## Protein composition of human dental pulp from extracted third molars (1 to 290 of 870)

Dental pulp is the soft connective tissue inside a tooth. It carries blood vessels and nerves and is lined by odontoblasts, the cells that lay down dentine. Pulp was removed from freeze-dried third molars extracted during clinical treatment from postpartum women and controls. The aim was to see whether proteins circulating in the blood, including pregnancy-specific ones, are trapped in the pulp.

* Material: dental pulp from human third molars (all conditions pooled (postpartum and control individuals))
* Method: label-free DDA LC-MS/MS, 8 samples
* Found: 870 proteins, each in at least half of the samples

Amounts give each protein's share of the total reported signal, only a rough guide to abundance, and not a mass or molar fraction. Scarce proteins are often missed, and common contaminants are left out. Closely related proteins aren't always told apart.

* Albumin (ALB)	18%
* Vimentin (VIM)	5.1%
* Serotransferrin (TF)	4.1%
* Glyceraldehyde-3-phosphate dehydrogenase (GAPDH)	3.4%
* Tenascin (TNC)	2.6%
* Hemoglobin subunit beta (HBB)	2.2%
* Actin, cytoplasmic 2 (ACTG1)	2.1%
* Immunoglobulin heavy constant gamma 1 (IGHG1)	1.7%
* Apolipoprotein A-I (APOA1)	1.6%
* Hemoglobin subunit alpha (HBA1)	1.5%
* Immunoglobulin kappa constant (IGKC)	1.4%
* Hemopexin (HPX)	1.3%
* Alpha-1-antitrypsin (SERPINA1)	1.3%
* Neuroblast differentiation-associated protein AHNAK (AHNAK)	1.2%
* Nestin (NES)	1.2%
* Histone H4 (H4C1)	1.2%
* Annexin A2 (ANXA2/ANXA2P2)	1.1%
* Tubulin alpha-1B chain (TUBA1B/TUBA4A)	1%
* Galectin-1 (LGALS1)	0.94%
* Immunoglobulin heavy constant gamma 2 (IGHG2)	0.9%
* Tubulin beta-4B chain (TUBB4B)	0.89%
* Filamin-A (FLNA)	0.88%
* Transforming growth factor-beta-induced protein ig-h3 (TGFBI)	0.87%
* Peptidyl-prolyl cis-trans isomerase A (PPIA)	0.85%
* Alpha-1-acid glycoprotein 1 (ORM1)	0.75%
* Annexin A5 (ANXA5)	0.71%
* Transthyretin (TTR)	0.67%
* Haptoglobin (HP)	0.65%
* Alpha-enolase (ENO1)	0.62%
* Histone H2A type 1-J (H2AC14/H2AC12/H2AJ/…)	0.6%
* Tropomyosin alpha-1 chain (TPM1)	0.6%
* Clusterin (CLU)	0.58%
* Triosephosphate isomerase (TPI1)	0.56%
* Vitamin D-binding protein (GC)	0.55%
* ATP synthase F(1) complex subunit beta, mitochondrial (ATP5F1B)	0.54%
* Complement C3 (C3)	0.52%
* Annexin A1 (ANXA1)	0.52%
* Beta-actin-like protein 2 (ACTBL2)	0.5%
* Phosphoglycerate kinase 1 (PGK1)	0.49%
* Prelamin-A/C (LMNA)	0.48%
* Immunoglobulin lambda constant 3 (IGLC3/IGLC2/IGLC6/…)	0.47%
* Annexin A6 (ANXA6)	0.47%
* Collagen alpha-1(I) chain (COL1A1)	0.45%
* Histone H2B type 3-B (H2BC26/H2BC21/H2BC3/…)	0.44%
* Peroxiredoxin-1 (PRDX1)	0.39%
* Lumican (LUM)	0.37%
* Pyruvate kinase PKM (PKM)	0.37%
* Tubulin beta chain (TUBB)	0.36%
* Gelsolin (GSN)	0.36%
* Alpha-2-HS-glycoprotein (AHSG)	0.34%
* Glutathione S-transferase P (GSTP1)	0.34%
* Phosphatidylethanolamine-binding protein 1 (PEBP1)	0.33%
* Acyl-CoA-binding protein (DBI)	0.33%
* Parkinson disease protein 7 (PARK7)	0.32%
* Hemoglobin subunit delta (HBD)	0.32%
* Beta-2-glycoprotein 1 (APOH)	0.32%
* Heat shock 70 kDa protein 1B (HSPA1B/HSPA1A)	0.31%
* Elongation factor 1-alpha 1 (EEF1A1/EEF1A1P5/EEF1A2)	0.31%
* Cofilin-1 (CFL1)	0.31%
* Mimecan (OGN)	0.31%
* Inter-alpha-trypsin inhibitor heavy chain H2 (ITIH2)	0.3%
* A-kinase anchor protein 12 (AKAP12)	0.29%
* Myosin-9 (MYH9)	0.27%
* Plectin (PLEC)	0.26%
* Biglycan (BGN)	0.25%
* Microtubule-associated protein 1B (MAP1B)	0.25%
* Filamin-B (FLNB)	0.25%
* Ceruloplasmin (CP)	0.25%
* Dihydropyrimidinase-related protein 2 (DPYSL2)	0.25%
* Protein S100-A10 (S100A10)	0.24%
* ATP synthase F(1) complex subunit alpha, mitochondrial (ATP5F1A)	0.24%
* Apolipoprotein A-IV (APOA4)	0.24%
* Calmodulin-3 (CALM3/CALM2/CALM1)	0.23%
* Alpha-1-antichymotrypsin (SERPINA3)	0.22%
* Antithrombin-III (SERPINC1)	0.21%
* Fructose-bisphosphate aldolase A (ALDOA)	0.21%
* Collagen alpha-3(VI) chain (COL6A3)	0.21%
* Endoplasmin (HSP90B1)	0.2%
* Tubulin beta-8 chain (TUBB8)	0.2%
* Protein disulfide-isomerase A3 (PDIA3)	0.2%
* Fibrillin-1 (FBN1)	0.2%
* Alpha-actinin-4 (ACTN4)	0.2%
* Heat shock protein beta-1 (HSPB1)	0.19%
* Alpha-1B-glycoprotein (A1BG)	0.19%
* BTB/POZ domain-containing protein KCTD12 (KCTD12)	0.19%
* 14-3-3 protein zeta/delta (YWHAZ)	0.19%
* Superoxide dismutase [Cu-Zn] (SOD1)	0.19%
* Heat shock protein HSP 90-alpha (HSP90AA1)	0.19%
* Thymosin beta-4 (TMSB4X)	0.19%
* Plasminogen (PLG)	0.18%
* Histone H2B type 1-L (H2BC13/H2BC14/H2BC15/…)	0.18%
* Scinderin (SCIN)	0.17%
* Tropomyosin alpha-4 chain (TPM4)	0.17%
* Transgelin-2 (TAGLN2)	0.17%
* Myosin light polypeptide 6 (MYL6)	0.17%
* Vitronectin (VTN)	0.17%
* Immunoglobulin heavy constant alpha 1 (IGHA1)	0.17%
* Macrophage migration inhibitory factor (MIF)	0.17%
* Cellular retinoic acid-binding protein 1 (CRABP1)	0.17%
* Histone H1.4 (H1-4)	0.16%
* Spectrin alpha chain, non-erythrocytic 1 (SPTAN1)	0.16%
* Heat shock cognate 71 kDa protein (HSPA8)	0.16%
* Kininogen-1 (KNG1)	0.16%
* Tubulin beta-2B chain (TUBB2B)	0.15%
* 14-3-3 protein epsilon (YWHAE)	0.15%
* Prothrombin (F2)	0.15%
* Phosphoglycerate mutase 1 (PGAM1)	0.14%
* Myosin-10 (MYH10)	0.14%
* Rho GDP-dissociation inhibitor 1 (ARHGDIA)	0.14%
* Endoplasmic reticulum chaperone BiP (HSPA5)	0.14%
* Calreticulin (CALR)	0.13%
* 60 kDa heat shock protein, mitochondrial (HSPD1)	0.13%
* Glutathione peroxidase 3 (GPX3)	0.13%
* Moesin (MSN)	0.13%
* Heterogeneous nuclear ribonucleoproteins A2/B1 (HNRNPA2B1)	0.13%
* Pentraxin-related protein PTX3 (PTX3)	0.13%
* Spectrin beta chain, non-erythrocytic 1 (SPTBN1)	0.13%
* Fibrinogen gamma chain (FGG)	0.12%
* Lactoylglutathione lyase (GLO1)	0.12%
* Tropomyosin alpha-3 chain (TPM3)	0.12%
* Decorin (DCN)	0.12%
* Peroxiredoxin-6 (PRDX6)	0.12%
* Cytosol aminopeptidase (LAP3)	0.12%
* Heterogeneous nuclear ribonucleoprotein K (HNRNPK)	0.12%
* Asporin (ASPN)	0.11%
* Profilin-1 (PFN1)	0.11%
* Aldehyde dehydrogenase 1A1 (ALDH1A1)	0.11%
* Microtubule-associated protein 4 (MAP4)	0.11%
* Glutathione S-transferase Mu 2 (GSTM2)	0.11%
* Alpha-1-acid glycoprotein 2 (ORM2)	0.1%
* Fibrinogen beta chain (FGB)	0.1%
* WD repeat-containing protein 1 (WDR1)	0.1%
* Zinc-alpha-2-glycoprotein (AZGP1)	0.098%
* Myelin protein P0 (MPZ)	0.096%
* Myosin regulatory light chain 12A (MYL12A/MYL12B)	0.096%
* Lamin-B2 (LMNB2)	0.095%
* Carbonic anhydrase 1 (CA1)	0.095%
* Alpha-actinin-1 (ACTN1)	0.095%
* Guanine nucleotide-binding protein G(I)/G(S)/G(T) subunit beta-1 (GNB1)	0.094%
* Dermatopontin (DPT)	0.093%
* Malate dehydrogenase, mitochondrial (MDH2)	0.093%
* Glutamate dehydrogenase 1, mitochondrial (GLUD1/GLUD2)	0.09%
* Complement factor H (CFH)	0.09%
* Vinculin (VCL)	0.088%
* Fibronectin (FN1)	0.088%
* Rab GDP dissociation inhibitor alpha (GDI1)	0.087%
* EMILIN-1 (EMILIN1)	0.086%
* L-lactate dehydrogenase A chain (LDHA)	0.085%
* Clathrin heavy chain 1 (CLTC)	0.084%
* Histidine-rich glycoprotein (HRG)	0.083%
* Talin-1 (TLN1)	0.081%
* 10 kDa heat shock protein, mitochondrial (HSPE1)	0.081%
* Heterogeneous nuclear ribonucleoprotein A3 (HNRNPA3)	0.08%
* Alpha-crystallin B chain (CRYAB)	0.079%
* Protein disulfide-isomerase (P4HB)	0.078%
* Peroxiredoxin-2 (PRDX2)	0.078%
* Neutral alpha-glucosidase AB (GANAB)	0.078%
* Periostin (POSTN)	0.077%
* Heterogeneous nuclear ribonucleoprotein D0 (HNRNPD)	0.074%
* Immunoglobulin kappa variable 2-30 (IGKV2-30/IGKV2D-30)	0.073%
* Transitional endoplasmic reticulum ATPase (VCP)	0.073%
* Thioredoxin (TXN)	0.071%
* Angiotensinogen (AGT)	0.068%
* Trifunctional enzyme subunit alpha, mitochondrial (HADHA)	0.068%
* Heat shock protein HSP 90-beta (HSP90AB1)	0.067%
* Ribonuclease inhibitor (RNH1)	0.066%
* Prolargin (PRELP)	0.065%
* Inter-alpha-trypsin inhibitor heavy chain H1 (ITIH1)	0.063%
* Nucleolin (NCL)	0.063%
* Septin-2 (SEPTIN2)	0.063%
* Flavin reductase (NADPH) (BLVRB)	0.062%
* Synaptic vesicle membrane protein VAT-1 homolog (VAT1)	0.061%
* Carbonic anhydrase 2 (CA2)	0.061%
* Glycogen phosphorylase, liver form (PYGL)	0.061%
* Cathepsin D (CTSD)	0.06%
* Apolipoprotein A-II (APOA2)	0.06%
* Pleiotrophin (PTN)	0.06%
* Alpha-2-macroglobulin (A2M)	0.059%
* Galectin-3 (LGALS3)	0.059%
* Guanine nucleotide-binding protein G(I)/G(S)/G(T) subunit beta-2 (GNB2)	0.059%
* Tubulin alpha-1A chain (TUBA1A/TUBA3D/TUBA3C/…)	0.059%
* Plastin-3 (PLS3)	0.058%
* Protein AMBP (AMBP)	0.058%
* Peroxiredoxin-5, mitochondrial (PRDX5)	0.057%
* Nucleoside diphosphate kinase B (NME2/NME1)	0.057%
* Protein disulfide-isomerase A6 (PDIA6)	0.056%
* Actin-related protein 3 (ACTR3)	0.056%
* Glutathione S-transferase Mu 3 (GSTM3)	0.055%
* Malate dehydrogenase, cytoplasmic (MDH1)	0.055%
* EMILIN-2 (EMILIN2)	0.055%
* Versican core protein (VCAN)	0.055%
* Glucose-6-phosphate isomerase (GPI)	0.054%
* S-formylglutathione hydrolase (ESD)	0.054%
* Small ribosomal subunit protein uS2 (RPSA/RPSA2)	0.054%
* Alpha-aminoadipic semialdehyde dehydrogenase (ALDH7A1)	0.053%
* Peptidyl-prolyl cis-trans isomerase B (PPIB)	0.053%
* Complement factor B (CFB)	0.053%
* Cystatin-B (CSTB)	0.053%
* Core histone macro-H2A.1 (MACROH2A1)	0.053%
* High mobility group protein B1 (HMGB1)	0.053%
* Inositol-3-phosphate synthase 1 (ISYNA1)	0.052%
* 4-trimethylaminobutyraldehyde dehydrogenase (ALDH9A1)	0.052%
* Peripherin (PRPH)	0.051%
* Heterogeneous nuclear ribonucleoproteins C1/C2 (HNRNPC)	0.051%
* Adenylyl cyclase-associated protein 1 (CAP1)	0.051%
* Heterogeneous nuclear ribonucleoprotein A1 (HNRNPA1/HNRNPA1L3/HNRNPA1L2)	0.051%
* Large ribosomal subunit protein P2 (RPLP2)	0.051%
* Sorcin (SRI)	0.05%
* Collagen alpha-2(I) chain (COL1A2)	0.05%
* F-actin-capping protein subunit alpha-2 (CAPZA2)	0.05%
* L-lactate dehydrogenase B chain (LDHB)	0.05%
* Very long-chain specific acyl-CoA dehydrogenase, mitochondrial (ACADVL)	0.05%
* Retinol-binding protein 4 (RBP4)	0.049%
* Chloride intracellular channel protein 1 (CLIC1)	0.049%
* Collagen alpha-1(VI) chain (COL6A1)	0.049%
* Hsc70-interacting protein (ST13/ST13P5/ST13P4)	0.048%
* Dihydropteridine reductase (QDPR)	0.048%
* Sodium/potassium-transporting ATPase subunit alpha-1 (ATP1A1)	0.048%
* Small ribosomal subunit protein RACK1 (RACK1)	0.048%
* Histone H3.3 (H3-3A/H3C15/H3-4)	0.048%, seen in 5 of 8
* Olfactomedin-like protein 1 (OLFML1)	0.047%
* Olfactomedin-like protein 3 (OLFML3)	0.046%
* Barrier-to-autointegration factor (BANF1)	0.046%
* Prosaposin (PSAP)	0.046%
* Guanine nucleotide-binding protein G(i) subunit alpha-2 (GNAI2)	0.046%
* Protein S100-A13 (S100A13)	0.046%
* Calponin-3 (CNN3)	0.045%
* Complement C4-A (C4A)	0.044%
* Non-selective voltage-gated ion channel VDAC1 (VDAC1)	0.044%
* Poly(rC)-binding protein 1 (PCBP1)	0.044%
* Heterogeneous nuclear ribonucleoprotein U (HNRNPU)	0.044%
* Methanethiol oxidase (SELENBP1)	0.043%
* Immunoglobulin kappa variable 4-1 (IGKV4-1)	0.042%
* Transforming protein RhoA (RHOA)	0.042%
* Actin, alpha skeletal muscle (ACTA1/ACTC1/ACTG2/…)	0.042%
* Calnexin (CANX)	0.042%
* 14-3-3 protein theta (YWHAQ)	0.042%
* Creatine kinase B-type (CKB)	0.041%
* Inter-alpha-trypsin inhibitor heavy chain H4 (ITIH4)	0.041%
* Gamma-enolase (ENO2)	0.041%
* Heterogeneous nuclear ribonucleoprotein L (HNRNPL)	0.04%
* Quinone oxidoreductase (CRYZ)	0.04%
* Fascin (FSCN1)	0.04%
* Pigment epithelium-derived factor (SERPINF1)	0.04%
* Serpin H1 (SERPINH1)	0.039%
* Eukaryotic initiation factor 4A-II (EIF4A2)	0.039%
* Aldo-keto reductase family 1 member B1 (AKR1B1)	0.039%
* Destrin (DSTN)	0.039%
* Proteasome activator complex subunit 1 (PSME1)	0.039%
* Putative hydrolase DDAH2 (DDAH2)	0.039%
* Translationally-controlled tumor protein (TPT1)	0.038%
* Four and a half LIM domains protein 1 (FHL1)	0.037%
* Cytosolic non-specific dipeptidase (CNDP2)	0.037%
* N-acetylmuramoyl-L-alanine amidase (PGLYRP2)	0.036%
* Heterogeneous nuclear ribonucleoprotein H (HNRNPH1)	0.036%
* PDZ and LIM domain protein 1 (PDLIM1)	0.036%
* Serine/threonine-protein phosphatase CPPED1 (CPPED1)	0.036%
* Plasma protease C1 inhibitor (SERPING1)	0.035%
* Myotrophin (MTPN)	0.035%
* Superoxide dismutase [Mn], mitochondrial (SOD2)	0.035%
* Coactosin-like protein (COTL1)	0.035%
* Transketolase (TKT)	0.035%
* Adipogenesis regulatory factor (ADIRF)	0.035%
* Ubiquitin-ribosomal protein eS31 fusion protein (RPS27A/UBC)	0.034%
* Histone H1.2 (H1-2/H1-3)	0.034%
* ADP-ribosylation factor 3 (ARF3/ARF1)	0.034%
* Calpain-2 catalytic subunit (CAPN2)	0.034%
* Protein NDRG1 (NDRG1)	0.034%
* Splicing factor, proline- and glutamine-rich (SFPQ)	0.034%
* F-actin-capping protein subunit beta (CAPZB)	0.033%
* Calponin-2 (CNN2)	0.033%
* Prohibitin 1 (PHB1)	0.033%
* Fructose-bisphosphate aldolase C (ALDOC)	0.032%
* Immunoglobulin heavy constant gamma 3 (IGHG3)	0.032%
* Corticosteroid-binding globulin (SERPINA6)	0.032%
* 14-3-3 protein beta/alpha (YWHAB)	0.032%
* Calpain small subunit 1 (CAPNS1)	0.032%
* Glutathione hydrolase 5 proenzyme (GGT5)	0.032%
* Adapter SH3BGRL (SH3BGRL)	0.032%
* Non-selective voltage-gated ion channel VDAC2 (VDAC2)	0.032%
* Aldo-keto reductase family 1 member A1 (AKR1A1)	0.032%
* Septin-11 (SEPTIN11)	0.031%
* Serpin B6 (SERPINB6)	0.031%
* Tropomyosin beta chain (TPM2)	0.031%
* Thioredoxin-dependent peroxide reductase, mitochondrial (PRDX3)	0.031%
* 3-hydroxyacyl-CoA dehydrogenase type-2 (HSD17B10)	0.031%
* Dynactin subunit 2 (DCTN2)	0.031%
* SH3 domain-binding glutamic acid-rich-like protein 3 (SH3BGRL3)	0.03%
* Alcohol dehydrogenase class-3 (ADH5)	0.03%
* Nuclear transport factor 2 (NUTF2)	0.03%

Plasma proteins are prominent, including albumin, serotransferrin, hemopexin, alpha-1-antitrypsin, immunoglobulins and hemoglobin, which reflects the well-vascularised tissue and the blood it retains. Alongside them are mesenchymal and matrix proteins such as vimentin, tenascin, TGFBI, collagen I and lumican. Nestin, which odontoblasts express, is also among the more abundant proteins. The values are shares of total protein intensity, not absolute amounts. The eight samples come from seven individuals, so they are not all independent.